LOC101265484 (FAS1 domain-containing protein) in Solanum lycopersicum

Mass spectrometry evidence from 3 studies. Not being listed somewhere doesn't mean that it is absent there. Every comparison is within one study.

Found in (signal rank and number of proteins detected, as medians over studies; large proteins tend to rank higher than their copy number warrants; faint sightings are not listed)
stamen	rank 640 of 2100 (1 study)

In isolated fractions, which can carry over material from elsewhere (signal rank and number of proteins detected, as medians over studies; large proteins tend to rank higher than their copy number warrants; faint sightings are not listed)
phloem exudate	rank 35 of 1900 (1 study)
leaf, apoplast	rank 22 of 520 (1 study)